# Precocious dissociation of sisters 5, isoform A (pds5) in Drosophila melanogaster

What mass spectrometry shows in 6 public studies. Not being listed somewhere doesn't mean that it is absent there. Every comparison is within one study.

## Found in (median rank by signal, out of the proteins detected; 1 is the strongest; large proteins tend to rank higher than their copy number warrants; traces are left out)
- S2R+ cells  #1100 of 4200 (1 study)
- larva  #3100 of 5000 (1 study)
- prepupa  #4300 of 6900 (1 study)

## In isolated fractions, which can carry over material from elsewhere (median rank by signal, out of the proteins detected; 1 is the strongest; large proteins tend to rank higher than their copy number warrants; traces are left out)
- Kc167 cells, nucleus  #420 of 3600 (1 study)
- embryo, nucleus  #420 of 3600 (1 study)
- S2 cells, lipid droplets  #1100 of 4100 (1 study)

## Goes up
- dissected guts of adult male Drosophila melanogaster | P. entomophila infection (16 h) vs uninfected | 1.6-fold (n=5)